Homo sapiens Rho GTPase-activating protein 11A (ARHGAP11A)

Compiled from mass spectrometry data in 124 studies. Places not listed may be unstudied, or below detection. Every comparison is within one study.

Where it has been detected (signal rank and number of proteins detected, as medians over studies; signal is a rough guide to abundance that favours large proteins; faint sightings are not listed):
  Panc 10.05 cells  rank 1700 of 5500 (1 study)
  Merkel cell carcinoma xenograft tumor (Homo sapiens with Mus musculus)  rank 2400 of 11000 (1 study)
  hCMEC/D3 cells  rank 1400 of 3200 (1 study)
  KBM-7 cells  rank 2500 of 7500 (1 study)
  D283 Med cells  rank 2900 of 9600 (1 study)
  OCI-Ly1 cells  rank 3200 of 7900 (1 study)
  HUVEC-CS cells  rank 2800 of 5900 (1 study)
  CD4+ T cells  rank 3200 of 7700 (1 study)
  K029A cells  rank 3000 of 6300 (1 study)
  1321N1 cells  rank 4100 of 11000 (1 study)
  U937 cells  rank 3400 of 7300 (1 study)
  JJN-3 cells  rank 3900 of 8400 (1 study)
  MIA PaCa-2 cells  rank 4000 of 8600 (1 study)
  trophectoderm-like cells  rank 4100 of 8600 (1 study)
  HT-29 cells  rank 3600 of 6800 (1 study)
  THP-1 cells  rank 3200 of 5400 (4 studies, 2400 to 3500)
  HaCaT cells  rank 3900 of 7500 (2 studies, 3400 to 4400)
  Flp-In T-REx 293 cells  rank 4300 of 8300 (1 study)
  RKO cells  rank 3700 of 6100 (2 studies, 3300 to 4100)
  osteosarcoma cells  rank 4000 of 7100 (1 study)
  MEG-01 cells  rank 4100 of 7400 (1 study)
  blastocyst  rank 3800 of 5800 (1 study)
  PANC-1 cells  rank 4400 of 7800 (1 study)
  NCI-H929 cells  rank 4600 of 8500 (1 study)
  HEK293T cells  rank 4500 of 8000 (4 studies, 4000 to 6100)
  BT-20 cells  rank 4500 of 8100 (1 study)
  K562 cells  rank 4500 of 7900 (4 studies, 2100 to 5500)
  RC-K8 cells  rank 4500 of 7800 (1 study)
  HT-1080 cells  rank 4800 of 8900 (1 study)
  MM.1S cells  rank 4700 of 8300 (1 study)
  giant cell tumor of bone cells  rank 4300 of 7000 (1 study)
  NALM-6 cells  rank 4600 of 8100 (1 study)
  MDA-MB-468 cells  rank 5300 of 11000 (1 study)
  HaCaT cells (Homo sapiens with Human alphaherpesvirus 1)  rank 4200 of 6600 (1 study)
  embryoid bodies  rank 4500 of 7200 (1 study)
  PEO1 cells  rank 4200 of 6300 (1 study)
  OV231 cells  rank 4600 of 7200 (1 study)
  lymphoma cell lines  rank 5200 of 9100 (1 study)
  induced pluripotent stem cells  rank 4600 of 7300 (2 studies, 4200 to 5000)
  HAP1 cells  rank 4600 of 7200 (4 studies, 4000 to 5100)
  T-ALL cells  rank 4800 of 7500 (1 study)
  cancer cell lines  rank 4800 of 7300 (1 study)
  HCT116 cells  rank 5200 of 8700 (4 studies, 4300 to 5400)
  HEK293 cells  rank 5600 of 9800 (2 studies, 5500 to 5700)
  U2OS cells  rank 5100 of 8000 (1 study)
  Jurkat cells  rank 5300 of 8400 (3 studies, 3200 to 5700)
  embryonic stem cells  rank 4800 of 6900 (1 study)
  A375 cells  rank 5200 of 7900 (2 studies, 4700 to 5600)
  Flp-In 293 cells  rank 5200 of 7700 (1 study)
  SH-SY5Y cells  rank 5700 of 9400 (1 study)
  LS180 cells  rank 6200 of 11000 (1 study)
  fibroblasts  rank 5300 of 7600 (1 study)
  Huh7 cells  rank 6300 of 11000 (1 study)
  SNU-C5 cells (Homo sapiens with Escherichia coli)  rank 5800 of 9100 (1 study)
  iPSC-derived cardiomyocytes  rank 6400 of 11000 (1 study)
  SEM cells  rank 5600 of 8100 (1 study)
  SNU-C5 cells  rank 5500 of 8000 (1 study)
  PC-3 cells  rank 5900 of 9000 (1 study)
  LP-1 cells  rank 5600 of 8100 (1 study)
  SW1463 cells  rank 5900 of 8600 (1 study)
  SW480 cells  rank 5900 of 8500 (1 study)
  T-REx-293 cells  rank 6200 of 8900 (1 study)
  SK-MEL-28 cells  rank 7000 of 11000 (1 study)

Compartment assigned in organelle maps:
  nucleus  U2OS cells, Flp-In 293 cells, HEK293 cells
  nucleus, including speckles  HCC827 cells

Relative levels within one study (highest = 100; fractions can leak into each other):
  SUM149PT cells 100, HCC1143 cells 60, CAL-51 cells 59, BT-20 cells 56, down to HCC1419 cells 32
  Panc 10.05 cells 100, MIA PaCa-2 cells 1, AsPC-1 cells 1, HPAC cells 1
  fractions of HEK293T cells: microsomes 100, REEP5-positive ER membrane vesicles 46, whole 36

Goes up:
  EBV infection (4 days) vs uninfected, in primary B cells isolated from human peripheral blood and cultured: 12-fold (n=3)
  EBV infection (7 days) vs uninfected, in primary B cells isolated from human peripheral blood and cultured: 12-fold (n=3)
  EBV infection (14 days) vs uninfected, in primary B cells isolated from human peripheral blood and cultured: 11-fold (n=3)
  EBV infection (28 days) vs uninfected, in primary B cells isolated from human peripheral blood and cultured: 7.9-fold (n=3)
  chronic heat stress 39 °C for 1 day vs 37 °C, wild type, in human HEK293T cells: 1.7-fold (n=3)
  MG132 vs DMSO in complete medium, in human HEK293T cells: 2.4-fold (n=4)
  MLN4924 vs DMSO in complete medium, in human HEK293T cells: 1.9-fold (n=4)
  MG132 vs DMSO in cysteine-free medium, in human HEK293T cells: 1.6-fold (n=4)
  MLN4924 vs DMSO in cysteine-free medium, in human HEK293T cells: 1.7-fold (n=4)
  Torin2 (24 h) vs DMSO, in human HMC3 microglial cells: 1.5-fold (n=3)
  NCGC-6782 (1 µM, 24 h) vs DMSO, in human HT-1080 cells: 2.6-fold (n=4)
  6 h (S phase) vs 0 h after release from palbociclib arrest, in human hTERT-RPE-1 cells synchronised with palbociclib: 1.6-fold (n=2)
  10 h (G2) vs 0 h after release from palbociclib arrest, in human hTERT-RPE-1 cells synchronised with palbociclib: 1.9-fold (n=2)
  15 h (M/early G1) vs 0 h after release from palbociclib arrest, in human hTERT-RPE-1 cells synchronised with palbociclib: 2.2-fold (n=2)
  8 uM Bortezomib (4 h) vs untreated, proliferative cells, in human IMR90 lung fibroblasts: 1.6-fold (n=4)
  8 uM Bortezomib (4 h) vs untreated, senescent cells, in human IMR90 lung fibroblasts: 1.7-fold (n=4)
  Ngn2-induced neurons (18 days) vs hiPSCs, in human hiPSC-derived Ngn2-induced neurons vs human hiPSCs: 3.1-fold (n=2)
  day 1 vs day 0 of neuronal differentiation, in H9 human embryonic stem cells differentiating into induced neurons by NGN2 induction: 1.5-fold (n=2)
  day 7 of neuronal differentiation vs undifferentiated iPSCs, in human KOLF2.1J iPSCs differentiated into neurons in culture: 1.8-fold (n=5)
  day 10 of neuronal differentiation vs undifferentiated iPSCs, in human KOLF2.1J iPSCs differentiated into neurons in culture: 21-fold (n=5)
  day 14 of neuronal differentiation vs undifferentiated iPSCs, in human KOLF2.1J iPSCs differentiated into neurons in culture: 16-fold (n=5)
  day 21 of neuronal differentiation vs undifferentiated iPSCs, in human KOLF2.1J iPSCs differentiated into neurons in culture: 45-fold (n=5)
  day 28 of neuronal differentiation vs undifferentiated iPSCs, in human KOLF2.1J iPSCs differentiated into neurons in culture: 89-fold (n=5)
  activation for 6 h vs unstimulated, in human Jurkat T cells: 1.8-fold (n=3)
  large cell carcinoma vs adenocarcinoma, in early-stage non-small cell lung cancer tumours: 1.4-fold (n=22)
  large cell neuroendocrine carcinoma vs adenocarcinoma, in early-stage non-small cell lung cancer tumours: 2.5-fold (n=10)
  ALKAL2 (24 h) vs untreated, in human NB1 neuroblastoma cells: 1.7-fold (n=2)
  wheldone (1 µM, 24 h) vs DMSO, in human OVCAR3 ovarian cancer cells: 2-fold (n=3)
  JNJ-64619178 plus indisulam (96 h) vs DMSO, in human PSN1 pancreatic cancer cells: 1.7-fold (n=8)
  VZV infection (30 h) vs uninfected, in human SK-N-BE2 neuroblastoma cells: 1.6-fold (n=4)
  500 nM decitabine vs untreated, in human SKOV3-IP1 ovarian cancer cells: 2.1-fold (n=3)
  H2O2 (60 min) vs untreated, in chromatin fraction of human U2OS cells: 1.6-fold (n=4)

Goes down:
  vemurafenib (24 h) vs untreated, in human A375 melanoma cells: quantified only in untreated (n=3)
  riboflavin-deficient vs 1 µM riboflavin medium, 144 h, in human A375 melanoma cells: quantified only in riboflavin 144 h (n=5)
  gefitinib (48 h) vs untreated, both with control siRNA, in human A431 epidermoid carcinoma cells: 1.6-fold (n=3)
  cortical organoids (IDMA medium) vs undifferentiated iPSCs, in 10-week cortical organoids differentiated from human induced pluripotent stem cells vs human induced pluripotent stem cells (UCLiOO017-A-1 line): quantified only in iPSC (n=3)
  gefitinib-resistant HCC827/GR vs parental HCC827, in human HCC827 lung adenocarcinoma cells: quantified only in HCC827 parental (n=3)
  PHD2 and GSTP1 double knockout vs control, in human HT29 colorectal cancer cells: 2.3-fold (n=3)
  MERS-CoV infection (24 h) vs mock, in human Huh7 hepatoma cells: 1.3-fold (n=3)
  Inflachromene (5 days) vs untreated, in proliferative early-passage human IMR90 lung fibroblasts: quantified only in untreated (n=3)
  DMAG-17 (3 days) vs untreated, in proliferative early-passage human IMR90 lung fibroblasts: quantified only in untreated (n=3)
  serum starvation (0.01% FBS, 1 day) vs complete medium, in proliferative early-passage human IMR90 lung fibroblasts: quantified only in untreated (n=3)
  hydrogen peroxide (2 h, lysed 24 h later) vs untreated, in proliferative early-passage human IMR90 lung fibroblasts: quantified only in untreated (n=3)
  replicative senescence vs proliferative cells, in human IMR90 lung fibroblasts: 2.4-fold (n=4)
  replicative senescence vs proliferative, in human IMR90 lung fibroblasts: 1.8-fold (n=4)
  replicative senescence vs proliferative, both treated with 8 uM Bortezomib for 4 h, in human IMR90 lung fibroblasts: 1.7-fold (n=4)
  day 4 vs day 0 of neuronal differentiation, in H9 human embryonic stem cells differentiating into induced neurons by NGN2 induction: 1.3-fold (n=2)
  day 6 vs day 0 of neuronal differentiation, in H9 human embryonic stem cells differentiating into induced neurons by NGN2 induction: 1.3-fold (n=2)
  day 8 vs day 0 of neuronal differentiation, in H9 human embryonic stem cells differentiating into induced neurons by NGN2 induction: 1.5-fold (n=2)
  day 10 vs day 0 of neuronal differentiation, in H9 human embryonic stem cells differentiating into induced neurons by NGN2 induction: 1.5-fold (n=2)
  day 12 vs day 0 of neuronal differentiation, in H9 human embryonic stem cells differentiating into induced neurons by NGN2 induction: 1.6-fold (n=2)
  day 7 of neuronal induction vs undifferentiated iPSCs, in human iPSC-derived cells carrying doxycycline-inducible NGN2, cultured feeder-free: quantified only in iPSC (n=3)
  day 17 of differentiation vs day 0, in human induced pluripotent stem cells differentiated into keratinocytes in culture: quantified only in Day 0 (n=5)
  pitavastatin (24 h) vs DMSO, in LacZ-expressing cells, in chronically BRAF-inhibitor adapted human K029A melanoma cells: 1.4-fold (n=3)
  differentiation day 1 (24 h) vs proliferating myoblasts (day -1), in immortalized human KM155C25 skeletal muscle satellite cells: 2.1-fold (n=3)
  palbociclib (24 h) vs DMSO, in human MM.1S multiple myeloma cells: 2.4-fold (n=2)
  YKL-06-102 (24 h) vs DMSO, in human MM.1S multiple myeloma cells: 2-fold (n=2)
  E14 (1 µM, 18 h) vs DMSO, in human MM.1S multiple myeloma cells: 1.8-fold (n=4)
  ALKAL2 with lorlatinib vs ALKAL2 alone, 24 h, in human NB1 neuroblastoma cells: 2.2-fold (n=2)
  IFN-γ (24 h) vs no IFN-γ, both with negative control siRNA, in human NCI-H1944 lung adenocarcinoma cells: 1.4-fold (n=3)
  IFN-γ (48 h) vs no IFN-γ, both with negative control siRNA, in human NCI-H1944 lung adenocarcinoma cells: 1.8-fold (n=3)
  IFN-γ (24 h) vs no IFN-γ, both with PTP4A1 siRNA, in human NCI-H1944 lung adenocarcinoma cells: 1.5-fold (n=3)
  IFN-γ (48 h) vs no IFN-γ, both with PTP4A1 siRNA, in human NCI-H1944 lung adenocarcinoma cells: 2-fold (n=3)
  compound T (48 h) vs DMSO, in human NCI-H660 cells: 2.1-fold (n=3)
  doxycycline-induced CDS2 knockout vs DMSO vehicle, in human OMM2.5 uveal melanoma cells expressing Cas9 with a doxycycline-inducible CDS2 sgRNA: 2.7-fold (n=3)
  RMC-7977 (168 h) vs DMSO, in human PANC-1 pancreatic cancer cells: 3.8-fold (n=3)
  5 uM brequinar (24 h) vs DMSO, in human PaTu-8902 pancreatic cancer cells: 1.4-fold (n=3)
  500 nM brequinar (7 days) vs DMSO, in human PaTu-8902 pancreatic cancer cells: 1.4-fold (n=3)
  5 uM brequinar (7 days) vs DMSO, in human PaTu-8902 pancreatic cancer cells: 2.1-fold (n=3)
  5 uM brequinar (24 h) vs DMSO, in human PaTu-8988T pancreatic cancer cells: 2.7-fold (n=3)
  compound T (48 h) vs DMSO, in human PC3 cells: quantified only in PC3 DMSO (n=3)
  differentiation for 10 days vs undifferentiated, wild type, in human SH-SY5Y neuroblastoma cells: quantified only in WT undifferentiated (n=3)
  4 days vs 0 min of differentiation, in human pluripotent stem cells differentiating into cerebral organoids: 1.5-fold (n=4)
  8 days vs 0 min of differentiation, in human pluripotent stem cells differentiating into cerebral organoids: 1.5-fold (n=4)
  DOT1L inhibitor plus EZH2 inhibitor vs DMSO, in human SU-DHL-6 diffuse large B cell lymphoma cells: 1.8-fold (n=4)
  hypoxia vs normoxia, both at pH 6.4, in human SW1222 colorectal cancer cells: 3.7-fold (n=3)
  acidic pH 6.4 vs pH 7.4, both in hypoxia, in human SW1222 colorectal cancer cells: 3.1-fold (n=3)
  40 nM bis-HTE-dd-cGAMP for 18 h vs untreated, in human THP-1 monocytic cells: 1.8-fold (n=4)

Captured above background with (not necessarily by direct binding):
  BRD9-TurboID vs mCherry-TurboID control, in streptavidin pull-downs of biotinylated proteins from human A549 cells expressing BRD9-TurboID vs streptavidin pull-downs of biotinylated proteins from human A549 cells expressing mCherry-TurboID: 5-fold (n=3)
  PLK1-3HA pull-down vs control pull-down, in anti-HA pull-downs from human cultured cells arrested in mitosis with nocodazole and treated with BI-2536: quantified only in PLK1-3HA (n=6)
  MFN2 pull-down vs IgG control pull-down, in wild-type cells, in anti-MFN2 immunoprecipitations from human MShef11 embryonic stem cells vs anti-IgG control immunoprecipitations from human MShef11 embryonic stem cells: 2.7-fold (n=3)
  EZH2 ProtA-TurboID vs IgG control, after DMSO, in human NCI-H69 small cell lung cancer cells: 2.2-fold (n=3)
  anti-BOLL pull-down vs IgG control pull-down, in immunoprecipitates from oocyte-like cells differentiated from human H9 embryonic stem cells with BMP4 and BOLL overexpression: 4-fold (n=2)
  H3K9me3-targeted ProtA-Turbo vs IgG-targeted control, in streptavidin pull-downs after antibody-targeted ProtA-Turbo biotinylation in human U937 cells: 2.5-fold (n=3)

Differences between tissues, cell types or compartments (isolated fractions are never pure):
  microsomes vs cell lysate, in human HEK293T cells expressing cleavable epitope-tagged REEP5: 2.3-fold higher (n=3)
  100,000 g pellet vs 10,000 g pellet, in extracellular vesicles from conditioned medium of human Jurkat cells: 6-fold lower (n=3)

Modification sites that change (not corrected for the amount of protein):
  S1004 phosphorylation (Q6P4F7): vvDD-IL2 vaccinia virus infection vs mock, in human PANC-1 pancreatic carcinoma cells: 1.6-fold lower (n=4)
  S285 phosphorylation (Q6P4F7): 10% serum (10 min) vs untreated, in human DLD-1 cells: 2.7-fold higher (n=4)
  S285 phosphorylation (Q6P4F7): orthochromatic stage vs polychromatophilic stage, in FACS-sorted erythroid cells from in vitro differentiation of human CD34+ hematopoietic stem and progenitor cells: 2.5-fold lower (n=4)
  S285 phosphorylation (Q6P4F7): 10% serum (10 min) vs untreated, in human HaCaT cells: 2.9-fold higher (n=4)
  S285 phosphorylation (Q6P4F7): activation for 18 h vs unstimulated, in human Jurkat T cells: 1.6-fold higher (n=3)
  S285 phosphorylation (Q6P4F7): 10% serum (10 min) vs untreated, in human ML-1 cells: 1.7-fold higher (n=4)
  S285 phosphorylation (Q6P4F7): copanlisib (24 h) vs vehicle control (24 h), in human pancreatic ductal adenocarcinoma cells: 1.6-fold lower (n=3)
  S285 phosphorylation (Q6P4F7): copanlisib plus subasumstat (24 h) vs vehicle control (24 h), in human pancreatic ductal adenocarcinoma cells: 1.7-fold lower (n=3)
  S285 phosphorylation (Q6P4F7): DYRK1B-SFB overexpression (doxycycline, 36 h) vs DYRK1B control line, in human RPE1 epithelial cells: 1.8-fold lower (n=2)
  S285 phosphorylation (Q6P4F7): DYRK1A(WT)-SFB overexpression vs parental, in human RPE-1 retinal pigment epithelial cells: 3.8-fold lower (n=4)
  S285 phosphorylation (Q6P4F7): kinase-dead DYRK1A(K188R)-SFB vs wild-type DYRK1A-SFB overexpression, in human RPE-1 retinal pigment epithelial cells: 3.7-fold higher (n=4)
  S285 phosphorylation (Q6P4F7): insulin (10 nM, 15 min) vs unstimulated, in human SH-SY5Y neuroblastoma cells, serum-starved for 4 h: 3-fold higher (n=5)
  S285 phosphorylation (Q6P4F7): IGF-1 (10 nM, 15 min) vs unstimulated, in human SH-SY5Y neuroblastoma cells, serum-starved for 4 h: 2.8-fold higher (n=6)
  S285 phosphorylation (Q6P4F7): 1Ins analog (10 nM, 15 min) vs unstimulated, in human SH-SY5Y neuroblastoma cells, serum-starved for 4 h: 3-fold higher (n=6)
  S285 phosphorylation (Q6P4F7): LB-100 (4 µM, 12 h) vs untreated, in human SW-480 colorectal adenocarcinoma cells: 3.4-fold higher (n=4)
  S304 phosphorylation (Q6P4F7): cisplatin for 24 h vs untreated, V5-CT45 cells, in human OVCAR5 ovarian cancer cells: quantified only in CT45 untreated (n=4)
  S304 phosphorylation (Q6P4F7): DYRK1A(WT)-SFB overexpression vs parental, in human RPE-1 retinal pigment epithelial cells: 3.4-fold lower (n=4)
  S304 phosphorylation (Q6P4F7): kinase-dead DYRK1A(K188R)-SFB vs wild-type DYRK1A-SFB overexpression, in human RPE-1 retinal pigment epithelial cells: 3.4-fold higher (n=4)
  S318 phosphorylation (Q6P4F7): 10% serum (10 min) vs untreated, in human MIA PaCa-2 cells: 3.8-fold lower (n=4)
  S318 phosphorylation (Q6P4F7): DYRK1A(WT)-SFB overexpression vs parental, in human RPE-1 retinal pigment epithelial cells: 1.6-fold lower (n=4)
  S318 phosphorylation (Q6P4F7): kinase-dead DYRK1A(K188R)-SFB vs wild-type DYRK1A-SFB overexpression, in human RPE-1 retinal pigment epithelial cells: 1.5-fold higher (n=4)
  S318 and/or T323 phosphorylation (Q6P4F7): cisplatin for 24 h vs untreated, V5-CT45 cells, in human OVCAR5 ovarian cancer cells: 2.2-fold higher (n=4)
  S318 and/or T323 phosphorylation (Q6P4F7): USP7 inhibitor (4 h) vs untreated, in human retinal pigment epithelial cells: 1.8-fold higher (n=2)
  S318 and/or T323 phosphorylation (Q6P4F7): okadaic acid vs untreated, in human retinal pigment epithelial cells: 1.3-fold higher (n=3)
  S339 phosphorylation (Q6P4F7): Salmonella infection (30 min) vs uninfected, in human HCT116 cells: 3.2-fold lower (n=3)
  S339 phosphorylation (Q6P4F7): Salmonella infection (2 h) vs uninfected, in human HCT116 cells: 2.1-fold lower (n=3)
  S422 phosphorylation (Q6P4F7): vvDD-IL2 vaccinia virus infection vs mock, in human PANC-1 pancreatic carcinoma cells: 2.4-fold lower (n=4)
  S484 phosphorylation (Q6P4F7): HBSS starvation (1 h) vs fed DMEM, in human A549 cells: 2.5-fold lower (n=6)
  S484 phosphorylation (Q6P4F7): vvDD-IL2 vaccinia virus infection vs mock, in human PANC-1 pancreatic carcinoma cells: 1.4-fold lower (n=4)
  S620 phosphorylation (Q6P4F7): USP7 inhibitor (2 h) vs untreated, in human retinal pigment epithelial cells: 1.4-fold higher (n=3)
  S620 phosphorylation (Q6P4F7): okadaic acid vs untreated, in human retinal pigment epithelial cells: 1.5-fold higher (n=3)
  S620 phosphorylation (Q6P4F7): DYRK1B-SFB overexpression (doxycycline, 36 h) vs DYRK1B control line, in human RPE1 epithelial cells: 1.4-fold lower (n=2)
  S675 phosphorylation (Q6P4F7): HBSS starvation (1 h) vs fed DMEM, in human A549 cells: 2.2-fold lower (n=6)
  S675 phosphorylation (Q6P4F7): 30 min anti-IgM stimulation vs unstimulated, both with DMSO solvent, in human BL-2 Burkitt lymphoma cells: 1.8-fold lower (n=2)
  S675 phosphorylation (Q6P4F7): copanlisib (24 h) vs vehicle control (24 h), in human pancreatic ductal adenocarcinoma cells: 2.5-fold lower (n=3)
  S675 phosphorylation (Q6P4F7): copanlisib plus subasumstat (24 h) vs vehicle control (24 h), in human pancreatic ductal adenocarcinoma cells: 2.8-fold lower (n=3)
  S675 phosphorylation (Q6P4F7): kinase-dead DYRK1A(K188R)-SFB vs wild-type DYRK1A-SFB overexpression, in human RPE-1 retinal pigment epithelial cells: 2.4-fold higher (n=4)
  S718 phosphorylation (Q6P4F7): copanlisib (24 h) vs vehicle control (24 h), in human pancreatic ductal adenocarcinoma cells: 2-fold lower (n=3)
  S718 phosphorylation (Q6P4F7): copanlisib plus subasumstat (24 h) vs vehicle control (24 h), in human pancreatic ductal adenocarcinoma cells: 2.2-fold lower (n=3)
  S719 phosphorylation (Q6P4F7): copanlisib plus subasumstat (24 h) vs vehicle control (24 h), in human pancreatic ductal adenocarcinoma cells: 1.7-fold lower (n=3)
  S787 phosphorylation (Q6P4F7): 30 min anti-IgM stimulation vs unstimulated, both with DMSO solvent, in human BL-2 Burkitt lymphoma cells: 2.9-fold lower (n=2)
  S787 phosphorylation (Q6P4F7): cisplatin for 24 h vs untreated, V5-CT45 cells, in human OVCAR5 ovarian cancer cells: 2.3-fold lower (n=4)
  S787 phosphorylation (Q6P4F7): copanlisib (24 h) vs vehicle control (24 h), in human pancreatic ductal adenocarcinoma cells: 2.3-fold lower (n=3)
  S787 phosphorylation (Q6P4F7): copanlisib plus subasumstat (24 h) vs vehicle control (24 h), in human pancreatic ductal adenocarcinoma cells: 2-fold lower (n=3)
  S787 phosphorylation (Q6P4F7): USP7 inhibitor (2 h) vs untreated, in human retinal pigment epithelial cells: 2.6-fold lower (n=3)
  S787 phosphorylation (Q6P4F7): USP7 inhibitor (4 h) vs untreated, in human retinal pigment epithelial cells: 2.7-fold lower (n=2)
  S847 phosphorylation (Q6P4F7): 10% serum (10 min) vs untreated, in human DLD-1 cells: 2.5-fold higher (n=4)
  S847 phosphorylation (Q6P4F7): copanlisib (24 h) vs vehicle control (24 h), in human pancreatic ductal adenocarcinoma cells: 2.3-fold lower (n=3)
  S847 phosphorylation (Q6P4F7): copanlisib plus subasumstat (24 h) vs vehicle control (24 h), in human pancreatic ductal adenocarcinoma cells: 1.9-fold lower (n=3)
  S847 phosphorylation (Q6P4F7): DYRK1B-SFB overexpression (doxycycline, 36 h) vs DYRK1B control line, in human RPE1 epithelial cells: 4.5-fold lower (n=2)
  S847 phosphorylation (Q6P4F7): DYRK1A(WT)-SFB overexpression vs parental, in human RPE-1 retinal pigment epithelial cells: 4.6-fold lower (n=4)
  S847 phosphorylation (Q6P4F7): kinase-dead DYRK1A(K188R)-SFB vs wild-type DYRK1A-SFB overexpression, in human RPE-1 retinal pigment epithelial cells: 3.8-fold higher (n=4)
  S868 phosphorylation (Q6P4F7): HBSS starvation (1 h) vs fed DMEM, in human A549 cells: 2.5-fold lower (n=6)
  S868 phosphorylation (Q6P4F7): vvDD-IL2 vaccinia virus infection vs mock, in human PANC-1 pancreatic carcinoma cells: 1.7-fold lower (n=4)
  S868 phosphorylation (Q6P4F7): USP7 inhibitor (2 h) vs untreated, in human retinal pigment epithelial cells: 1.9-fold higher (n=3)
  S868 phosphorylation (Q6P4F7): USP7 inhibitor (4 h) vs untreated, in human retinal pigment epithelial cells: 2.3-fold higher (n=2)
  S868 phosphorylation (Q6P4F7): DYRK1A(WT)-SFB overexpression vs parental, in human RPE-1 retinal pigment epithelial cells: 2.6-fold lower (n=4)
  S868 phosphorylation (Q6P4F7): kinase-dead DYRK1A(K188R)-SFB vs wild-type DYRK1A-SFB overexpression, in human RPE-1 retinal pigment epithelial cells: 2.6-fold higher (n=4)
  S868 phosphorylation (Q6P4F7): 4 days vs 0 min of differentiation, in human pluripotent stem cells differentiating into cerebral organoids: 1.5-fold lower (n=4)
  S868 phosphorylation (Q6P4F7): 8 days vs 0 min of differentiation, in human pluripotent stem cells differentiating into cerebral organoids: 1.5-fold lower (n=4)
  S868 phosphorylation (Q6P4F7): LB-100 (4 µM, 12 h) vs untreated, in human SW-480 colorectal adenocarcinoma cells: 2.3-fold higher (n=4)
  S875 phosphorylation (Q6P4F7): 30 min anti-IgM stimulation vs unstimulated, both with DMSO solvent, in human BL-2 Burkitt lymphoma cells: 1.7-fold higher (n=2)
  S875 phosphorylation (Q6P4F7): copanlisib (24 h) vs vehicle control (24 h), in human pancreatic ductal adenocarcinoma cells: 1.8-fold lower (n=3)
  S875 phosphorylation (Q6P4F7): copanlisib plus subasumstat (24 h) vs vehicle control (24 h), in human pancreatic ductal adenocarcinoma cells: 1.6-fold lower (n=3)
  S875 phosphorylation (Q6P4F7): USP7 inhibitor (2 h) vs untreated, in human retinal pigment epithelial cells: 1.8-fold lower (n=3)
  S875 phosphorylation (Q6P4F7): USP7 inhibitor (4 h) vs untreated, in human retinal pigment epithelial cells: 1.9-fold lower (n=2)
  T302 and/or T306 phosphorylation (Q6P4F7): cisplatin for 24 h vs untreated, V5 control cells, in human OVCAR5 ovarian cancer cells: quantified only in V5 cisplatin 24h (n=4)
  T323 phosphorylation (Q6P4F7): 30 min anti-IgM stimulation vs unstimulated, both with DMSO solvent, in human BL-2 Burkitt lymphoma cells: 1.5-fold lower (n=2)
  T323 phosphorylation (Q6P4F7): MRTX1257 (24 h) vs DMSO, in human MIA PaCa-2 pancreatic cancer cells: 3-fold lower (n=4)
  T323 phosphorylation (Q6P4F7): DYRK1B-SFB overexpression (doxycycline, 36 h) vs DYRK1B control line, in human RPE1 epithelial cells: 1.4-fold lower (n=2)
  T323 phosphorylation (Q6P4F7): DYRK1A(WT)-SFB overexpression vs parental, in human RPE-1 retinal pigment epithelial cells: 2.4-fold lower (n=4)
  T323 phosphorylation (Q6P4F7): kinase-dead DYRK1A(K188R)-SFB vs wild-type DYRK1A-SFB overexpression, in human RPE-1 retinal pigment epithelial cells: 2.5-fold higher (n=4)
  T323 phosphorylation (Q6P4F7): 4 days vs 0 min of differentiation, in human pluripotent stem cells differentiating into cerebral organoids: 1.5-fold lower (n=4)
  T323 phosphorylation (Q6P4F7): 8 days vs 0 min of differentiation, in human pluripotent stem cells differentiating into cerebral organoids: 1.8-fold lower (n=4)
  T323 phosphorylation (Q6P4F7): LB-100 (4 µM, 12 h) vs untreated, in human SW-480 colorectal adenocarcinoma cells: 1.9-fold higher (n=4)
  T508 phosphorylation (Q6P4F7): HBSS starvation (1 h) vs fed DMEM, in human A549 cells: 2.1-fold lower (n=6)
  T508 phosphorylation (Q6P4F7): 30 min anti-IgM stimulation vs unstimulated, both with DMSO solvent, in human BL-2 Burkitt lymphoma cells: 2.2-fold lower (n=2)
  T508 phosphorylation (Q6P4F7): vvDD-IL2 vaccinia virus infection vs mock, in human PANC-1 pancreatic carcinoma cells: 1.4-fold lower (n=4)
  T508 phosphorylation (Q6P4F7): copanlisib plus subasumstat (24 h) vs vehicle control (24 h), in human pancreatic ductal adenocarcinoma cells: 1.8-fold lower (n=3)
  T508 phosphorylation (Q6P4F7): DYRK1B-SFB overexpression (doxycycline, 36 h) vs DYRK1B control line, in human RPE1 epithelial cells: 3.7-fold lower (n=2)
  T508 phosphorylation (Q6P4F7): DYRK1A(WT)-SFB overexpression vs parental, in human RPE-1 retinal pigment epithelial cells: 3.1-fold lower (n=4)
  T508 phosphorylation (Q6P4F7): kinase-dead DYRK1A(K188R)-SFB vs wild-type DYRK1A-SFB overexpression, in human RPE-1 retinal pigment epithelial cells: 3.2-fold higher (n=4)